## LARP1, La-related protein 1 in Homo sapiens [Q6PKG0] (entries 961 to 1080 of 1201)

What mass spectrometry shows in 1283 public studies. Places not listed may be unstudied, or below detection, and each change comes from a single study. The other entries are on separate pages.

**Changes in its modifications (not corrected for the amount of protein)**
- S143 phosphorylation (Q6PKG0): hypoxia and glucose deprivation vs normoxia and glucose-replete — human 5637 bladder cancer cells — 2.1x lower (n=3)
- S143 phosphorylation (Q6PKG0): SARS-CoV-2 infection (24 h) vs mock — human A549-ACE2 cells — 1.6x lower (n=3)
- S143 phosphorylation (Q6PKG0): MRTX1257 (72 h) vs DMSO — human NCI-H358 lung cancer cells — 1.6x lower (n=4)
- S143 phosphorylation (Q6PKG0): calcium ionophore-derived EVs (30 min) vs PBS — human HMEC-1 microvascular endothelial cells — 1.5x lower (n=3)
- S143 phosphorylation (Q6PKG0): activation for 18 h vs unstimulated — human Jurkat T cells — 1.5x lower (n=3)
- S143 phosphorylation (Q6PKG0): copanlisib plus subasumstat (24 h) vs vehicle control (24 h) — human pancreatic ductal adenocarcinoma cells — 1.5x lower (n=3)
- S143 phosphorylation (Q6PKG0): 8 days vs 0 min of differentiation — human pluripotent stem cells differentiating into cerebral organoids — 1.4x lower (n=4)
- S215 phosphorylation (Q6PKG0): cisplatin for 24 h vs untreated, V5-CT45 cells — human OVCAR5 ovarian cancer cells — quantified only in CT45 cisplatin 24h (n=4)
- S215 phosphorylation (Q6PKG0): 8 days vs 0 min of differentiation — human pluripotent stem cells differentiating into cerebral organoids — 1.5x lower (n=4)
- S215 phosphorylation (Q6PKG0): lipid-tethered Siglec-9 glycopolypeptide vs vehicle, both with LPS for 5 min — CMAS knockout THP-1 macrophages stimulated with LPS — 1.4x lower (n=3)
- S217 phosphorylation (Q6PKG0): okadaic acid vs untreated — human retinal pigment epithelial cells — 1.4x lower (n=3)
- S220 phosphorylation (Q6PKG0): cisplatin for 24 h vs untreated, V5-CT45 cells — human OVCAR5 ovarian cancer cells — quantified only in CT45 cisplatin 24h (n=4)
- S220 phosphorylation (Q6PKG0): 8 days vs 0 min of differentiation — human pluripotent stem cells differentiating into cerebral organoids — 1.4x lower (n=4)
- S228 phosphorylation (Q6PKG0): DYRK1B-SFB overexpression (doxycycline, 36 h) vs DYRK1B control line — human RPE1 epithelial cells — 1.4x lower (n=2)
- S228 phosphorylation (Q6PKG0): 8 days vs 0 min of differentiation — human pluripotent stem cells differentiating into cerebral organoids — 1.5x lower (n=4)
- S324 phosphorylation (Q6PKG0): additional 10% serum (10 min) vs untreated — human SU-DHL-4 cells — 82x higher (n=4)
- S327 phosphorylation (Q6PKG0): 10% serum (10 min) vs untreated — human HaCaT cells — 2.3x lower (n=4)
- S327 phosphorylation (Q6PKG0): vvDD-IL2 vaccinia virus infection vs mock — human PANC-1 pancreatic carcinoma cells — 1.5x lower (n=4)
- S517 phosphorylation (Q6PKG0): SARS-CoV-2 infection (24 h) vs mock — human A549-ACE2 cells — 13x higher (n=3)
- S517 phosphorylation (Q6PKG0): 30 min anti-IgM stimulation vs unstimulated, both with DMSO solvent — human BL-2 Burkitt lymphoma cells — 1.5x lower (n=2)
- S517 phosphorylation (Q6PKG0): CRP-XL (10 µg/ml, 5 min) vs resting — washed blood platelets from healthy adult volunteers — 1.6x lower (n=5)
- S517 phosphorylation (Q6PKG0): MRTX1257 (24 h) vs DMSO — human SW837 colorectal cancer cells — 1.6x higher (n=4)
- S517 phosphorylation (Q6PKG0): BYL719-resistant pools vs parental sensitive cells — human T47D breast cancer cells — 2.9x higher (n=3)
- S521 phosphorylation (Q6PKG0): vincristine vs untreated — human BE(2)-C MYCN-amplified neuroblastoma cells — 4.5x lower (n=3)
- S521 phosphorylation (Q6PKG0): 30 min anti-IgM stimulation vs unstimulated, both with DMSO solvent — human BL-2 Burkitt lymphoma cells — 1.3x lower (n=2)
- S521 phosphorylation (Q6PKG0): activation for 6 h vs unstimulated — human Jurkat T cells — 1.5x lower (n=3)
- S521 phosphorylation (Q6PKG0): DYRK1B-SFB overexpression (doxycycline, 36 h) vs DYRK1B control line — human RPE1 epithelial cells — 1.3x lower (n=2)
- S521 phosphorylation (Q6PKG0): 8 days vs 0 min of differentiation — human pluripotent stem cells differentiating into cerebral organoids — 1.5x lower (n=4)
- S521 phosphorylation (Q6PKG0): MRTX1257 (72 h) vs DMSO — human SW837 colorectal cancer cells — 1.4x higher (n=4)
- S546 phosphorylation (Q6PKG0): 2 µM rosiglitazone vs solvent control — differentiated human SGBS adipocytes at day 12 — 1.7x higher (n=4)
- S548 phosphorylation (Q6PKG0): MRTX1257 (72 h) vs DMSO — human NCI-H358 lung cancer cells — 1.4x lower (n=4)
- S548 phosphorylation (Q6PKG0): cisplatin for 24 h vs untreated, V5 control cells — human OVCAR5 ovarian cancer cells — 3x lower (n=4)
- S548 phosphorylation (Q6PKG0): cisplatin for 24 h vs untreated, V5-CT45 cells — human OVCAR5 ovarian cancer cells — 3.8x lower (n=4)
- S548 phosphorylation (Q6PKG0): 2 µM rosiglitazone vs solvent control — differentiated human SGBS adipocytes at day 12 — 1.7x higher (n=4)
- S548 phosphorylation (Q6PKG0): MRTX1257 (72 h) vs DMSO — human SW837 colorectal cancer cells — 1.9x lower (n=4)
- S548 phosphorylation (Q6PKG0): hypoxia and glucose deprivation vs normoxia and glucose-replete — human T24 bladder cancer cells — 3.2x higher (n=3)
- S554 phosphorylation (Q6PKG0): MRTX1257 (72 h) vs DMSO — human SW837 colorectal cancer cells — 1.7x lower (n=4)
- S567 phosphorylation (Q6PKG0): vvDD-IL2 vaccinia virus infection vs mock — human PANC-1 pancreatic carcinoma cells — 1.7x lower (n=4)
- S584 phosphorylation (Q6PKG0): 10% serum (10 min) vs untreated — human cardiac myocytes (HCM) in culture — 2.9x higher (n=4)
- S584 phosphorylation (Q6PKG0): 10% serum (10 min) vs untreated — human ML-1 cells — 6.3x higher (n=4)
- S596 phosphorylation (Q6PKG0): HBSS starvation (1 h) vs fed DMEM — human A549 cells — 2x higher (n=6)
- S627 phosphorylation (Q6PKG0): activation for 6 h vs unstimulated — human Jurkat T cells — 1.8x higher (n=3)
- S627 phosphorylation (Q6PKG0): activation for 18 h vs unstimulated — human Jurkat T cells — 1.6x lower (n=3)
- S627 phosphorylation (Q6PKG0): overnight delay vs direct processing, both snap-frozen — mononuclear cells from acute myeloid leukemia patient blood, snap-frozen — 4.4x lower (n=2)
- S627 phosphorylation (Q6PKG0): cisplatin for 24 h vs untreated, V5-CT45 cells — human OVCAR5 ovarian cancer cells — 1.8x lower (n=4)
- S627 phosphorylation (Q6PKG0): vvDD-IL2 vaccinia virus infection vs mock — human PANC-1 pancreatic carcinoma cells — 1.3x lower (n=4)
- S627 phosphorylation (Q6PKG0): DYRK1B-SFB overexpression (doxycycline, 36 h) vs DYRK1B control line — human RPE1 epithelial cells — 1.5x lower (n=2)
- S627 phosphorylation (Q6PKG0): 10 µM L41 (72 h) vs untreated — human U251 glioblastoma cells — 1.6x lower (n=4)
- S631 phosphorylation (Q6PKG0): MRTX1257 (24 h) vs DMSO — human NCI-H358 lung cancer cells — 1.3x lower (n=4)
- S631 phosphorylation (Q6PKG0): activation for 6 h vs unstimulated — human Jurkat T cells — 1.9x higher (n=3)
- S631 phosphorylation (Q6PKG0): activation for 18 h vs unstimulated — human Jurkat T cells — 1.6x lower (n=3)
- S631 phosphorylation (Q6PKG0): overnight delay vs direct processing, both snap-frozen — mononuclear cells from acute myeloid leukemia patient blood, snap-frozen — 4.1x lower (n=2)
- S631 phosphorylation (Q6PKG0): MRTX1257 (24 h) vs DMSO — human MIA PaCa-2 pancreatic cancer cells — 1.6x higher (n=4)
- S631 phosphorylation (Q6PKG0): kinase-dead DYRK1A(K188R)-SFB vs wild-type DYRK1A-SFB overexpression — human RPE-1 retinal pigment epithelial cells — 1.5x lower (n=4)
- S631 phosphorylation (Q6PKG0): MRTX1257 (24 h) vs DMSO — human SW837 colorectal cancer cells — 1.5x higher (n=4)
- S631 phosphorylation (Q6PKG0): 10 µM L41 (72 h) vs untreated — human U251 glioblastoma cells — 1.7x lower (n=4)
- S75 phosphorylation (Q6PKG0): SARS-CoV-2 infection (24 h) vs mock — human A549-ACE2 cells — 3x lower (n=3)
- S75 phosphorylation (Q6PKG0): monkeypox virus infection (24 h) vs mock — human foreskin fibroblast HFF-1 cells — quantified only in mock 24 h (n=5)
- S75 phosphorylation (Q6PKG0): activation for 18 h vs unstimulated — human Jurkat T cells — 1.7x lower (n=3)
- S75 phosphorylation (Q6PKG0): overnight delay vs direct processing, both snap-frozen — mononuclear cells from acute myeloid leukemia patient blood, snap-frozen — 2.4x lower (n=2)
- S766 phosphorylation (Q6PKG0): hypoxia and glucose deprivation vs normoxia and glucose-replete — human 5637 bladder cancer cells — 3.5x lower (n=3)
- S766 phosphorylation (Q6PKG0): HBSS starvation (1 h) vs fed DMEM — human A549 cells — 1.8x lower (n=6)
- S766 phosphorylation (Q6PKG0): Humanin (200 nM, 12 h) vs untreated — patient-derived glioblastoma stem-like cells grown in culture — 3.3x higher (n=3)
- S766 phosphorylation (Q6PKG0): advanced heart failure vs non-failing control — left ventricle myocardium of adult humans — 1.7x lower (n=8)
- S766 phosphorylation (Q6PKG0): long-term oestrogen deprivation (LTED) vs estradiol-supplemented wild type — human MCF7 breast cancer cells — 2.7x lower (n=3)
- S766 phosphorylation (Q6PKG0): tamoxifen-resistant (TAMR) vs parental, both serum-starved and unstimulated — human MCF7 breast cancer cells — 6.8x higher (n=3)
- S766 phosphorylation (Q6PKG0): MRTX1257 (24 h) vs DMSO — human MIA PaCa-2 pancreatic cancer cells — 1.7x lower (n=4)
- S766 phosphorylation (Q6PKG0): 18 nM carfilzomib (24 h) vs DMSO — human MM.1S multiple myeloma cells — 4.6x lower (n=3)
- S766 phosphorylation (Q6PKG0): copanlisib (24 h) vs vehicle control (24 h) — human pancreatic ductal adenocarcinoma cells — 1.6x lower (n=3)
- S766 phosphorylation (Q6PKG0): USP7 inhibitor (2 h) vs untreated — human retinal pigment epithelial cells — 1.3x higher (n=3)
- S766 phosphorylation (Q6PKG0): USP7 inhibitor (4 h) vs untreated — human retinal pigment epithelial cells — 1.6x higher (n=2)
- S766 phosphorylation (Q6PKG0): LY2874455 (100 nM) vs FGF1 (100 ng/ml) — human RMS559 rhabdomyosarcoma cells (FGFR4 V550L) — 2.1x lower (n=3)
- S766 phosphorylation (Q6PKG0): DYRK1B-SFB overexpression (doxycycline, 36 h) vs DYRK1B control line — human RPE1 epithelial cells — 1.3x higher (n=2)
- S766 phosphorylation (Q6PKG0): DYRK1A(WT)-SFB overexpression vs parental — human RPE-1 retinal pigment epithelial cells — 1.5x higher (n=4)
- S766 phosphorylation (Q6PKG0): insulin (10 nM, 15 min) vs unstimulated — human SH-SY5Y neuroblastoma cells, serum-starved for 4 h — 2.1x higher (n=5)
- S766 phosphorylation (Q6PKG0): IGF-1 (10 nM, 15 min) vs unstimulated — human SH-SY5Y neuroblastoma cells, serum-starved for 4 h — 2.2x higher (n=6)
- S766 phosphorylation (Q6PKG0): 1Ins analog (10 nM, 15 min) vs unstimulated — human SH-SY5Y neuroblastoma cells, serum-starved for 4 h — 2.1x higher (n=6)
- S766 phosphorylation (Q6PKG0): SCF (8 min) vs untreated — human skin-derived mast cells cultured from skin — 13x higher (n=3)
- S766 phosphorylation (Q6PKG0): SCF (30 min) vs untreated — human skin-derived mast cells cultured from skin — 14x higher (n=3)
- S766 phosphorylation (Q6PKG0): SCF (8 min) vs untreated — human skin-derived mast cells cultured from foreskin tissue — 13x higher (n=3)
- S766 phosphorylation (Q6PKG0): SCF (30 min) vs untreated — human skin-derived mast cells cultured from foreskin tissue — 14x higher (n=3)
- S766 phosphorylation (Q6PKG0): 4 days vs 0 min of differentiation — human pluripotent stem cells differentiating into cerebral organoids — 1.8x lower (n=4)
- S766 phosphorylation (Q6PKG0): 8 days vs 0 min of differentiation — human pluripotent stem cells differentiating into cerebral organoids — 1.9x lower (n=4)
- S766 phosphorylation (Q6PKG0): MRTX1257 (24 h) vs DMSO — human SW837 colorectal cancer cells — 1.4x lower (n=4)
- S766 phosphorylation (Q6PKG0): hypoxia and glucose deprivation vs normoxia and glucose-replete — human T24 bladder cancer cells — 38x lower (n=3)
- S766 phosphorylation (Q6PKG0): SP600125 (10 µM, 48 h) vs DMSO — human U2OS cells — 2.8x lower (n=3)
- S774 phosphorylation (Q6PKG0): hypoxia and glucose deprivation vs normoxia and glucose-replete — human 5637 bladder cancer cells — 3x lower (n=3)
- S774 phosphorylation (Q6PKG0): 10% serum (10 min) vs untreated — human BT-474 cells — 1.6x lower (n=4)
- S774 phosphorylation (Q6PKG0): 10% serum (10 min) vs untreated — human cardiac myocytes (HCM) in culture — 1.7x lower (n=4)
- S774 phosphorylation (Q6PKG0): Humanin (200 nM, 12 h) vs untreated — patient-derived glioblastoma stem-like cells grown in culture — 2x higher (n=3)
- S774 phosphorylation (Q6PKG0): 10% serum (10 min) vs untreated — human ML-1 cells — 2.3x lower (n=4)
- S774 phosphorylation (Q6PKG0): lapatinib (24 h) vs DMSO — human OE19 oesophageal adenocarcinoma cells — 1.8x higher (n=3)
- S774 phosphorylation (Q6PKG0): 2 µM rosiglitazone vs solvent control — differentiated human SGBS adipocytes at day 12 — 1.6x higher (n=4)
- S774 phosphorylation (Q6PKG0): insulin (10 nM, 15 min) vs unstimulated — human SH-SY5Y neuroblastoma cells, serum-starved for 4 h — 2.1x higher (n=5)
- S774 phosphorylation (Q6PKG0): IGF-1 (10 nM, 15 min) vs unstimulated — human SH-SY5Y neuroblastoma cells, serum-starved for 4 h — 2.2x higher (n=6)
- S774 phosphorylation (Q6PKG0): 1Ins analog (10 nM, 15 min) vs unstimulated — human SH-SY5Y neuroblastoma cells, serum-starved for 4 h — 2.1x higher (n=6)
- S774 phosphorylation (Q6PKG0): SCF (8 min) vs untreated — human skin-derived mast cells cultured from skin — 8.8x higher (n=3)
- S774 phosphorylation (Q6PKG0): SCF (30 min) vs untreated — human skin-derived mast cells cultured from skin — 10x higher (n=3)
- S774 phosphorylation (Q6PKG0): SCF (8 min) vs untreated — human skin-derived mast cells cultured from foreskin tissue — 8.8x higher (n=3)
- S774 phosphorylation (Q6PKG0): SCF (30 min) vs untreated — human skin-derived mast cells cultured from foreskin tissue — 10x higher (n=3)
- S774 phosphorylation (Q6PKG0): hypoxia and glucose deprivation vs normoxia and glucose-replete — human T24 bladder cancer cells — 2.3x lower (n=3)
- S774 phosphorylation (Q6PKG0): SP600125 (10 µM, 48 h) vs DMSO — human U2OS cells — 1.4x lower (n=3)
- S823 phosphorylation (Q6PKG0): DYRK1B-SFB overexpression (doxycycline, 36 h) vs DYRK1B control line — human RPE1 epithelial cells — 1.6x lower (n=2)
- S824 phosphorylation (Q6PKG0): MRTX1257 (24 h) vs DMSO — human NCI-H358 lung cancer cells — 1.3x lower (n=4)
- S824 phosphorylation (Q6PKG0): FGF4 (1 h) vs untreated — human MCF-7 breast cancer cells — 2.3x higher (n=3)
- S824 phosphorylation (Q6PKG0): cisplatin for 24 h vs untreated, V5-CT45 cells — human OVCAR5 ovarian cancer cells — 2.9x lower (n=4)
- S824 phosphorylation (Q6PKG0): 2 µM rosiglitazone vs solvent control — differentiated human SGBS adipocytes at day 12 — 1.9x lower (n=4)
- S847 phosphorylation (Q6PKG0): HBSS starvation (1 h) vs fed DMEM — human A549 cells — 2x higher (n=6)
- S847 phosphorylation (Q6PKG0): rapamycin (1 h) vs untreated in DMEM — human A549 cells — 3.4x higher (n=6)
- S847 phosphorylation (Q6PKG0): bFGF (50 ng/ml, 5 min) vs PBS, both with DMSO pretreatment — human D425 medulloblastoma cells — 1.4x higher (n=3)
- S847 phosphorylation (Q6PKG0): cisplatin for 24 h vs untreated, V5 control cells — human OVCAR5 ovarian cancer cells — 2.2x higher (n=4)
- S847 phosphorylation (Q6PKG0): USP7 inhibitor (2 h) vs untreated — human retinal pigment epithelial cells — 1.6x lower (n=3)
- S847 phosphorylation (Q6PKG0): USP7 inhibitor (4 h) vs untreated — human retinal pigment epithelial cells — 1.8x lower (n=2)
- S847 phosphorylation (Q6PKG0): okadaic acid vs untreated — human retinal pigment epithelial cells — 1.7x lower (n=3)
- S849 phosphorylation (Q6PKG0): MRTX1257 (72 h) vs DMSO — human NCI-H358 lung cancer cells — 1.6x lower (n=4)
- S851 phosphorylation (Q6PKG0): 10% serum (10 min) vs untreated — human ML-1 cells — 39x lower (n=4)
- S861 phosphorylation (Q6PKG0): 10% serum (10 min) vs untreated — human ML-1 cells — 54x lower (n=4)
- S861 phosphorylation (Q6PKG0): cisplatin for 24 h vs untreated, V5-CT45 cells — human OVCAR5 ovarian cancer cells — 2.1x higher (n=4)
- S861 phosphorylation (Q6PKG0): vvDD-IL2 vaccinia virus infection vs mock — human PANC-1 pancreatic carcinoma cells — 1.3x lower (n=4)
- S868 phosphorylation (Q6PKG0): rapamycin vs DMSO, both with anti-IgM — human BL-2 Burkitt lymphoma cells — 1.8x lower (n=2)